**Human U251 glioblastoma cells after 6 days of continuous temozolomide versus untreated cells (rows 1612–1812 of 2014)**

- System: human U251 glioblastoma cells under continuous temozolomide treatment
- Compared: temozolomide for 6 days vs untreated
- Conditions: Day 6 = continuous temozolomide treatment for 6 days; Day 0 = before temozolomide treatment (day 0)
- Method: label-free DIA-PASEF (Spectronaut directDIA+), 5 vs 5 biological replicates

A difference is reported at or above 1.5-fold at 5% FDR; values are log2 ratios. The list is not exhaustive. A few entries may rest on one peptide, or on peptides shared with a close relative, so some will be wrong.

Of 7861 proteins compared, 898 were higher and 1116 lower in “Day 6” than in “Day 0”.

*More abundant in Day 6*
- DSCC1 Sister chromatid cohesion protein DCC1; +0.6, 5/5 agree
- CTSH Pro-cathepsin H; +0.6, 5/5 agree
- ENDOD1 Endonuclease domain-containing 1 protein; +0.6, 5/5 agree
- PYGL Glycogen phosphorylase, liver form; +0.6, 5/5 agree
- UBE2K Ubiquitin-conjugating enzyme E2 K; +0.6, 5/5 agree
- PHACTR4 Phosphatase and actin regulator 4; +0.6, 5/5 agree
- HRAS GTPase HRas; +0.6, 5/5 agree
- ATP5MK ATP synthase F(0) complex subunit k, mitochondrial; +0.6, 5/5 agree
- SNX18 Sorting nexin-18; +0.6, 5/5 agree
- MAP2K1 Dual specificity mitogen-activated protein kinase kinase 1; +0.6, 5/5 agree
- PDCD7 Programmed cell death protein 7; +0.6, 5/5 agree
- PURA Transcriptional activator protein Pur-alpha; +0.6, 5/5 agree
- SH3BGRL3 SH3 domain-binding glutamic acid-rich-like protein 3; +0.6, 5/5 agree
- CYC1 Cytochrome c1, heme protein, mitochondrial; +0.6, 5/5 agree
- NADSYN1 Glutamine-dependent NAD(+) synthetase; +0.6, 5/5 agree
- CUTA Protein CutA; +0.6, 5/5 agree
- DLGAP4 Disks large-associated protein 4; +0.6, 5/5 agree
- CINP Cyclin-dependent kinase 2-interacting protein; +0.6, 5/5 agree
- FAM83D Protein FAM83D; +0.6, 5/5 agree
- MAPRE3 Microtubule-associated protein RP/EB family member 3; +0.6, 5/5 agree
- THBS1 Thrombospondin-1; +0.6, 5/5 agree
- POLR1G DNA-directed RNA polymerase I subunit RPA34; +0.6, 5/5 agree
- MRM1 rRNA methyltransferase 1, mitochondrial; +0.6, 5/5 agree
- TCEAL1 Transcription elongation factor A protein-like 1; +0.6, 5/5 agree
- ACTN1 Alpha-actinin-1; +0.6, 5/5 agree
- SHMT1 Serine hydroxymethyltransferase, cytosolic; +0.6, 5/5 agree
- GGT7 Glutathione hydrolase 7; +0.6, 5/5 agree
- LARP7 La-related protein 7; +0.6, 5/5 agree
- PTPRJ Receptor-type tyrosine-protein phosphatase eta; +0.6, 5/5 agree
- NAA35 N-alpha-acetyltransferase 35, NatC auxiliary subunit; +0.6, 5/5 agree
- MRPS31 Small ribosomal subunit protein mS31; +0.6, 5/5 agree
- TRAK1 Trafficking kinesin-binding protein 1; +0.6, 4/4 agree
- TFAM Transcription factor A, mitochondrial; +0.6, 5/5 agree
- PPA2 Inorganic pyrophosphatase 2, mitochondrial; +0.6, 5/5 agree
- SMAP Small acidic protein; +0.6, 5/5 agree
- IDH3A Isocitrate dehydrogenase [NAD] subunit alpha, mitochondrial; +0.6, 5/5 agree
- DSN1 Kinetochore-associated protein DSN1 homolog; +0.6, 5/5 agree
- BEND3 BEN domain-containing protein 3; +0.6, 5/5 agree
- AUP1 Lipid droplet-regulating VLDL assembly factor AUP1; +0.6, 5/5 agree
- MAX Protein max; +0.6, 5/5 agree
- HOOK2 Protein Hook homolog 2; +0.6, 5/5 agree
- ATL3 Atlastin-3; +0.6, 5/5 agree
- SECISBP2L Selenocysteine insertion sequence-binding protein 2-like; +0.6, 5/5 agree
- SLC7A6 Y+L amino acid transporter 2; +0.6, 5/5 agree
- TANGO2 Transport and Golgi organization protein 2 homolog; +0.6, 5/5 agree
- NFXL1 NF-X1-type zinc finger protein NFXL1; +0.6, 5/5 agree
- ATP2B1 Plasma membrane calcium-transporting ATPase 1; +0.6, 5/5 agree
- RPF1 Ribosome production factor 1; +0.6, 5/5 agree
- PNPT1 Polyribonucleotide nucleotidyltransferase 1, mitochondrial; +0.6, 5/5 agree
- GSTO1 Glutathione S-transferase omega-1; +0.6, 5/5 agree
- EYA4 Protein phosphatase EYA4; +0.6, 5/5 agree
- PNPLA2 Patatin-like phospholipase domain-containing protein 2; +0.6, 5/5 agree
- TUBB2A Tubulin beta-2A chain; +0.6, 5/5 agree
- UBE3C Ubiquitin-protein ligase E3C; +0.6, 5/5 agree
- ALDH5A1 Succinate-semialdehyde dehydrogenase, mitochondrial; +0.6, 5/5 agree
- ATP6V0C V-type proton ATPase 16 kDa proteolipid subunit c; +0.6, 5/5 agree
- NUP62 Nuclear pore glycoprotein p62; +0.6, 5/5 agree
- WDR73 Integrator complex assembly factor WDR73; +0.6, 5/5 agree
- RRM2B Ribonucleoside-diphosphate reductase subunit M2 B; +0.6, 5/5 agree
- OAS3 2'-5'-oligoadenylate synthase 3; +0.6, 5/5 agree
- ZNF622 Cytoplasmic 60S subunit biogenesis factor ZNF622; +0.6, 5/5 agree
- UBQLN2 Ubiquilin-2; +0.6, 5/5 agree
- COBLL1 Cordon-bleu protein-like 1; +0.6, 5/5 agree
- RAB23 Ras-related protein Rab-23; +0.6, 5/5 agree
- SLC25A18 Mitochondrial glutamate carrier 2; +0.6, 5/5 agree
- SCAMP2 Secretory carrier-associated membrane protein 2; +0.6, 5/5 agree
- FNBP1 Formin-binding protein 1; +0.6, 5/5 agree
- PYM1 Partner of Y14 and mago; +0.6, 5/5 agree
- RCN1 Reticulocalbin-1; +0.6, 5/5 agree
- TOM1L1 TOM1-like protein 1; +0.6, 5/5 agree
- TPGS1 Tubulin polyglutamylase complex subunit 1; +0.6, 5/5 agree
- SGO2 Shugoshin 2; +0.6, 5/5 agree
- FAM107B Protein FAM107B; +0.6, 5/5 agree
- PLD1 Phospholipase D1; +0.6, 5/5 agree
- STXBP1 Syntaxin-binding protein 1; +0.6, 5/5 agree
- ACP1 Low molecular weight phosphotyrosine protein phosphatase; +0.6, 5/5 agree
- NSUN5 28S rRNA (cytosine-C(5))-methyltransferase; +0.6, 5/5 agree
- PCYOX1 Prenylcysteine oxidase 1; +0.6, 5/5 agree
- GBP2 Guanylate-binding protein 2; +0.6, 5/5 agree
- TRA2A Transformer-2 protein homolog alpha; +0.6, 5/5 agree
- GINS2 DNA replication complex GINS protein PSF2; +0.6, 5/5 agree
- NPC1 NPC intracellular cholesterol transporter 1; +0.6, 5/5 agree
- CAMK4 Calcium/calmodulin-dependent protein kinase type IV; +0.6, 5/5 agree
- CPS1 Carbamoyl-phosphate synthase [ammonia], mitochondrial; +0.6, 5/5 agree
- NUP58 Nucleoporin p58/p45; +0.6, 5/5 agree
- ERCC3 General transcription and DNA repair factor IIH helicase/translocase subunit XPB; +0.6, 5/5 agree
- FEN1 Flap endonuclease 1; +0.6, 5/5 agree
- SHCBP1 SHC SH2 domain-binding protein 1; +0.6, 5/5 agree
- TSEN15 tRNA-splicing endonuclease subunit Sen15; +0.6, 4/5 agree
- FAM234A Protein FAM234A; +0.6, 5/5 agree
- B2M Beta-2-microglobulin; +0.6, 5/5 agree
- NF2 Merlin; +0.6, 5/5 agree
- NDUFA13 NADH dehydrogenase [ubiquinone] 1 alpha subcomplex subunit 13; +0.6, 5/5 agree
- SRSF2 Serine/arginine-rich splicing factor 2; +0.6, 5/5 agree
- RACGAP1 Rac GTPase-activating protein 1; +0.6, 5/5 agree
- NPEPL1 Probable aminopeptidase NPEPL1; +0.6, 5/5 agree
- HDDC2 5'-deoxynucleotidase HDDC2; +0.6, 5/5 agree
- SNAP29 Synaptosomal-associated protein 29; +0.6, 5/5 agree
- IKBIP Inhibitor of nuclear factor kappa-B kinase-interacting protein; +0.6, 5/5 agree
- RDH10 Retinol dehydrogenase 10; +0.6, 5/5 agree

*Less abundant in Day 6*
- PTPRG Receptor-type tyrosine-protein phosphatase gamma; -0.7, 5/5 agree
- ADO 2-aminoethanethiol dioxygenase; -0.7, 5/5 agree
- CLP1 Polyribonucleotide 5'-hydroxyl-kinase Clp1; -0.7, 5/5 agree
- CYTH1 Cytohesin-1; -0.7, 5/5 agree
- TXNDC15 Thioredoxin domain-containing protein 15; -0.7, 5/5 agree
- NSD2 Histone-lysine N-methyltransferase NSD2; -0.7, 5/5 agree
- KANSL1 KAT8 regulatory NSL complex subunit 1; -0.7, 4/5 agree
- ZNF462 Zinc finger protein 462; -0.7, 5/5 agree
- SMARCAL1 SWI/SNF-related matrix-associated actin-dependent regulator of chromatin subfamily A-like protein 1; -0.7, 5/5 agree
- C1QL1 C1q-related factor; -0.7, 5/5 agree
- E2F4 Transcription factor E2F4; -0.7, 5/5 agree
- SPDL1 Protein Spindly; -0.7, 5/5 agree
- GNL3 Guanine nucleotide-binding protein-like 3; -0.7, 5/5 agree
- PRDX4 Peroxiredoxin-4; -0.7, 5/5 agree
- POMK Protein O-mannose kinase; -0.7, 5/5 agree
- AKR1B1 Aldo-keto reductase family 1 member B1; -0.7, 5/5 agree
- GNG2 Guanine nucleotide-binding protein G(I)/G(S)/G(O) subunit gamma-2; -0.7, 5/5 agree
- SLBP Histone RNA hairpin-binding protein; -0.7, 5/5 agree
- TBL1XR1 F-box-like/WD repeat-containing protein TBL1XR1; -0.7, 5/5 agree
- CENPM Centromere protein M; -0.7, 5/5 agree
- NQO2 Ribosyldihydronicotinamide dehydrogenase [quinone]; -0.7, 5/5 agree
- PAICS Bifunctional phosphoribosylaminoimidazole carboxylase/phosphoribosylaminoimidazole succinocarboxamide synthetase; -0.7, 5/5 agree
- DIXDC1 Dixin; -0.7, 5/5 agree
- PLPP2 Phospholipid phosphatase 2; -0.7, 5/5 agree
- NADK NAD kinase; -0.7, 5/5 agree
- NPTN Neuroplastin; -0.7, 5/5 agree
- DNA2 DNA replication ATP-dependent helicase/nuclease DNA2; -0.7, 5/5 agree
- KCMF1 E3 ubiquitin-protein ligase KCMF1; -0.7, 5/5 agree
- SF3B3 Splicing factor 3B subunit 3; -0.7, 5/5 agree
- EGLN1 Egl nine homolog 1; -0.7, 5/5 agree
- TFAP2C Transcription factor AP-2 gamma; -0.7, 5/5 agree
- NT5C3B 7-methylguanosine phosphate-specific 5'-nucleotidase; -0.7, 5/5 agree
- HSPB8 Heat shock protein beta-8; -0.7, 5/5 agree
- FAIM Fas apoptotic inhibitory molecule 1; -0.7, 5/5 agree
- RHOT1 Mitochondrial Rho GTPase 1; -0.7, 5/5 agree
- FAHD1 Oxaloacetate tautomerase FAHD1, mitochondrial; -0.7, 5/5 agree
- AASS Alpha-aminoadipic semialdehyde synthase, mitochondrial; -0.7, 5/5 agree
- VEZF1 Vascular endothelial zinc finger 1; -0.7, 5/5 agree
- ALX4 Homeobox protein aristaless-like 4; -0.7, 5/5 agree
- FOXRED2 FAD-dependent oxidoreductase domain-containing protein 2; -0.7, 5/5 agree
- CDC42 Cell division control protein 42 homolog; -0.7, 5/5 agree
- DHX32 Putative pre-mRNA-splicing factor ATP-dependent RNA helicase DHX32; -0.7, 5/5 agree
- CREB5 Cyclic AMP-responsive element-binding protein 5; -0.7, 5/5 agree
- PGLS 6-phosphogluconolactonase; -0.7, 5/5 agree
- RICTOR Rapamycin-insensitive companion of mTOR; -0.7, 5/5 agree
- RBM5 RNA-binding protein 5; -0.7, 5/5 agree
- SOX13 Transcription factor SOX-13; -0.7, 5/5 agree
- MAZ Myc-associated zinc finger protein; -0.7, 5/5 agree
- MCOLN1 Mucolipin-1; -0.7, 5/5 agree
- DOHH Deoxyhypusine hydroxylase; -0.7, 5/5 agree
- HAUS2 HAUS augmin-like complex subunit 2; -0.7, 4/5 agree
- ITGA4 Integrin alpha-4; -0.7, 5/5 agree
- UBE2D2 Ubiquitin-conjugating enzyme E2 D2; -0.7, 5/5 agree
- CLUH Clustered mitochondria protein homolog; -0.7, 5/5 agree
- ARPC4 Actin-related protein 2/3 complex subunit 4; -0.7, 5/5 agree
- DHPS Deoxyhypusine synthase; -0.7, 5/5 agree
- THEM6 Protein THEM6; -0.7, 5/5 agree
- UBXN6 UBX domain-containing protein 6; -0.7, 5/5 agree
- ACACA Acetyl-CoA carboxylase 1; -0.7, 5/5 agree
- ARHGEF10L Rho guanine nucleotide exchange factor 10-like protein; -0.7, 4/4 agree
- MYO10 Unconventional myosin-X; -0.7, 5/5 agree
- NSDHL Sterol-4-alpha-carboxylate 3-dehydrogenase, decarboxylating; -0.7, 5/5 agree
- FANCE Fanconi anemia group E protein; -0.7, 3/3 agree
- HELZ Probable helicase with zinc finger domain; -0.7, 5/5 agree
- ROR1 Inactive tyrosine-protein kinase transmembrane receptor ROR1; -0.7, 5/5 agree
- IREB2 Iron-responsive element-binding protein 2; -0.7, 5/5 agree
- SAR1B Small COPII coat GTPase SAR1B; -0.7, 5/5 agree
- CNOT6 CCR4-NOT transcription complex subunit 6; -0.7, 5/5 agree
- AP3M1 AP-3 complex subunit mu-1; -0.7, 5/5 agree
- ALKBH5 RNA demethylase ALKBH5; -0.7, 5/5 agree
- POT1 Protection of telomeres protein 1; -0.7, 5/5 agree
- TBC1D4 TBC1 domain family member 4; -0.7, 5/5 agree
- FABP7 Fatty acid-binding protein, brain; -0.7, 5/5 agree
- UBE2E3 Ubiquitin-conjugating enzyme E2 E3; -0.7, 5/5 agree
- FBXO45 F-box/SPRY domain-containing protein 1; -0.7, 5/5 agree
- RBMS3 RNA-binding motif, single-stranded-interacting protein 3; -0.7, 5/5 agree
- LIMD1 LIM domain-containing protein 1; -0.7, 5/5 agree
- COPG2 Coatomer subunit gamma-2; -0.7, 5/5 agree
- GNGT1 Guanine nucleotide-binding protein G(T) subunit gamma-T1; -0.7, 5/5 agree
- LAMA5 Laminin subunit alpha-5; -0.7, 5/5 agree
- XPNPEP3 Xaa-Pro aminopeptidase 3; -0.7, 5/5 agree
- TNK2 Activated CDC42 kinase 1; -0.7, 5/5 agree
- VANGL1 Vang-like protein 1; -0.7, 5/5 agree
- HEATR3 HEAT repeat-containing protein 3; -0.7, 5/5 agree
- NECAP1 Adaptin ear-binding coat-associated protein 1; -0.7, 5/5 agree
- TELO2 Telomere length regulation protein TEL2 homolog; -0.7, 5/5 agree
- ELP6 Elongator complex protein 6; -0.7, 5/5 agree
- CLNS1A Methylosome subunit pICln; -0.7, 5/5 agree
- ISCA2 Iron-sulfur cluster assembly 2 homolog, mitochondrial; -0.7, 5/5 agree
- BICD1 Protein bicaudal D homolog 1; -0.7, 5/5 agree
- ZBTB2 Zinc finger and BTB domain-containing protein 2; -0.7, 5/5 agree
- GGPS1 Geranylgeranyl pyrophosphate synthase; -0.7, 5/5 agree
- PLD2 Phospholipase D2; -0.7, 5/5 agree
- DHX57 Putative ATP-dependent RNA helicase DHX57; -0.7, 5/5 agree
- MTFR1L Mitochondrial fission regulator 1-like; -0.7, 5/5 agree
- UPP1 Uridine phosphorylase 1; -0.7, 5/5 agree
- TLK2 Serine/threonine-protein kinase tousled-like 2; -0.7, 5/5 agree
- PCNX4 Pecanex-like protein 4; -0.7, 5/5 agree
- MKRN1 E3 ubiquitin-protein ligase makorin-1; -0.7, 4/5 agree
- PSMG1 Proteasome assembly chaperone 1; -0.7, 5/5 agree
- NOB1 RNA-binding protein NOB1; -0.7, 5/5 agree